## LOC100273952 – Xylem bark cysteine peptidase 3 in Zea mays

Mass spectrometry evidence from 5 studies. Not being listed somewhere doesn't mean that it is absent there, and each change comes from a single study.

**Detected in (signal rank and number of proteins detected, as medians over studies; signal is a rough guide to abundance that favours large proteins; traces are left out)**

  leaf | rank 300 of 1700 (1 study)
  root | rank 980 of 1600 (2 studies, 640 to 1300)

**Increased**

  RuBisCO-depleted leaf extracts of maize inbred B73; drought (10 days) vs well-watered, in inbred B73: 1.5x (n=3)

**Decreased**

  leaves of popcorn maize seedlings of the osmotic-sensitive inbred line 1877-3; PEG osmotic stress vs control in sensitive line: 1.5x (n=3)